# Proteins co-purifying with HA-tagged BAH-domain-deleted BAHCC1 from mouse N2a neuroblastoma cells

N2a is a mouse neuroblastoma line that is used as a model of neuronal-lineage cells. These cells expressed HA-tagged BAHCC1 lacking its BAH (bromo-adjacent homology) domain, and the tagged protein was captured with anti-HA beads. The captured proteins were compared with the same pull-down from cells carrying an empty vector. BAHCC1 is a large chromatin-associated protein, and SIN3A scaffolds a histone deacetylase complex containing HDAC1. BAHCC1 was previously reported to act largely as a repressor, but this study proposes that in neuronal-lineage cells it promotes gene expression by antagonizing SIN3A-HDAC1 deacetylation.

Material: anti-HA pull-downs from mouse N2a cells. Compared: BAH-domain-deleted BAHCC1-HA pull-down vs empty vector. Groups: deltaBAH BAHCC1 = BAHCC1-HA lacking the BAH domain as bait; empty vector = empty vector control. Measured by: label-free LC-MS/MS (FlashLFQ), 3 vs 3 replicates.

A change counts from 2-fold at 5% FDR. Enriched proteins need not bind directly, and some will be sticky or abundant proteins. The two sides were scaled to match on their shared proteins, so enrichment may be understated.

Of 2363 proteins tested, 5 were enriched.

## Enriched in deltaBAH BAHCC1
• Sin3a, Paired amphipathic helix protein Sin3a  2.3×, 3/3 agree

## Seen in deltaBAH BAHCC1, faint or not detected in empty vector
• Bahcc1, BAH and coiled-coil domain-containing protein 1  3/3 replicates
• Nherf2, Na(+)/H(+) exchange regulatory cofactor NHE-RF2  3/3 replicates
• Suds3, Sin3 histone deacetylase corepressor complex component SDS3  3/3 replicates
• Gnb1, Guanine nucleotide-binding protein G(I)/G(S)/G(T) subunit beta-1  3/3 replicates

Sin3a and Suds3 (SDS3), both core subunits of the SIN3 deacetylase complex, are enriched together with the BAHCC1 bait. Some other proteins are detected only in the BAHCC1 pull-downs, including the G-protein beta subunit Gnb1. This is an abundant protein and may be a nonspecific binder, not a specific partner.